== GPM6B, Glycoprotein M6B in Macaca mulatta ==

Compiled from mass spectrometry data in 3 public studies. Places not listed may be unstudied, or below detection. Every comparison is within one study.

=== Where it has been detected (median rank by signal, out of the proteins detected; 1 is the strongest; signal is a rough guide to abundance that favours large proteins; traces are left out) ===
- hippocampus — rank 190 of 5800 (1 study)
- superior temporal gyrus — rank 260 of 6000 (1 study)
- frontal pole — rank 360 of 6000 (1 study)
- supramarginal gyrus — rank 380 of 6200 (1 study)
- entorhinal cortex — rank 220 of 1300 (1 study)
- dorsolateral prefrontal cortex — rank 240 of 1100 (1 study)
- primary visual cortex — rank 300 of 1200 (1 study)
- hypothalamus — rank 670 of 6100 (1 study)
- seminal plasma — rank 1100 of 1600 (1 study)
- lung — rank 2200 of 6200 (1 study)
- ovary — rank 2300 of 4400 (1 study)
- duodenum — rank 2800 of 5900 (1 study)
- thyroid gland — rank 2600 of 5000 (1 study)
- cecum — rank 3000 of 6500 (1 study)
- adrenal gland — rank 3500 of 7100 (1 study)
- uterus — rank 3000 of 4800 (1 study)
- carotid artery — rank 3000 of 4500 (1 study)
- skin of back — rank 3300 of 5300 (1 study)
- pituitary gland — rank 4200 of 7200 (1 study)